## Danio rerio cyp2ad2 – Cytochrome P450

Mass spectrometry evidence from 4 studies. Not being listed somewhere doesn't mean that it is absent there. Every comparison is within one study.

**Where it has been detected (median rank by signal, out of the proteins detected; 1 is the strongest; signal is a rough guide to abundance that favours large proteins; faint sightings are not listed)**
• liver  no. 180 of 3000 (2 studies, 100 to 250)
• gastrointestinal tract  no. 1200 of 1700 (1 study)
• atrium  no. 2500 of 5300 (1 study)